**Human child feces at 24 months of age compared with stool collected at birth**

A community cohort in peri-urban Dhaka, Bangladesh, followed newborns to two years of age with stool sampling at birth (within the first ten days) and at later scheduled visits. By two years children eat a household diet and carry a more adult-like gut microbiota, which converts primary bile acids into secondary bile acids by 7-alpha-dehydroxylation.

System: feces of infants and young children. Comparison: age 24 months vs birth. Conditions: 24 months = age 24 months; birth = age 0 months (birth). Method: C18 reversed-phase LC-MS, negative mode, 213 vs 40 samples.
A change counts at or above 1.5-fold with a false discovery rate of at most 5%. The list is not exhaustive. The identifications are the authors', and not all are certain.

Of 81 compounds compared, 16 were higher and 18 lower in “24 months” than in “birth”.

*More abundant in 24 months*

| Name | Fold change | Replicates agreeing | q |
| --- | --- | --- | --- |
| Saccharin | 73x | 204/213 | 0.004 |
| Lithocholic acid | 52x | 168/203 | 0.03 |
| Deoxycholic acid | 29x | 169/213 | 0.02 |
| Hyodeoxycholic acid or Ursodeoxycholic acid | 14x | 209/213 | 0.0002 |
| Phenyllactic acid | 11x | 204/213 | 0.0006 |
| 4-Hydroxyphenylacetic acid | 9.4x | 197/213 | 0.008 |
| Phytanic acid | 8x | 202/213 | 0.006 |
| 9,10-DiHOME | 6.7x | 213/213 | 1e-05 |
| 12,13-DiHOME | 5.8x | 213/213 | 6e-05 |
| Chenodeoxycholic acid | 5.4x | 199/213 | 0.005 |
| Salicylic acid | 4.5x | 193/213 | 0.008 |
| 3-Hydroxyhexanoic acid | 3.5x | 190/210 | 0.03 |
| alpha-Linolenic acid | 3.4x | 188/213 | 0.04 |
| 13-HODE | 3.2x | 196/213 | 0.02 |
| N-Acetyltyrosine | 2.7x | 197/212 | 0.03 |
| N-Acetylalanine | 2.1x | 209/212 | 0.004 |

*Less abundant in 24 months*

| Metabolite | Fold change | Replicates agreeing | q |
| --- | --- | --- | --- |
| Pregnenolone sulfate | 340x | 213/213 | 2e-06 |
| DHEA sulfate | 82x | 213/213 | 1e-07 |
| Phenylacetylglutamine | 38x | 172/196 | 0.01 |
| Taurocholic acid | 33x | 201/213 | 0.004 |
| Taurochenodeoxycholic acid | 20x | 188/213 | 0.008 |
| Taurohyodeoxycholic acid or Tauroursodeoxycholic acid | 15x | 191/210 | 0.03 |
| 9-HETE | 7.7x | 204/212 | 0.001 |
| 12-HETE or 8-HETE | 7.2x | 205/213 | 0.001 |
| 11-HETE | 6.8x | 202/211 | 0.002 |
| 15-HETE | 4.8x | 203/213 | 0.006 |
| 11-HDoHE | 4.8x | 181/204 | 0.03 |
| 5-HETE | 4.6x | 199/213 | 0.005 |
| 8-HDoHE | 4.4x | 170/202 | 0.05 |
| HDoHE | 4x | 182/208 | 0.04 |
| 20-HDoHE | 3.8x | 175/201 | 0.03 |
| 13-Docosenoic acid | 2.4x | 181/213 | 0.03 |
| Arachidonic acid | 2.3x | 198/213 | 0.02 |
| Docosahexaenoic acid | 1.7x | 188/213 | 0.03 |

The secondary bile acids lithocholic and deoxycholic acid rise strongly while taurine-conjugated bile acids fall, reflecting both deconjugation and dehydroxylation by a matured microbiota. Fetal-adrenal steroid sulfates (pregnenolone and DHEA sulfate) and a series of hydroxylated arachidonic and docosahexaenoic acid products are markedly higher in stool at birth. Saccharin and salicylic acid are diet-derived and indicate foods and sweeteners eaten by toddlers rather than endogenous metabolism.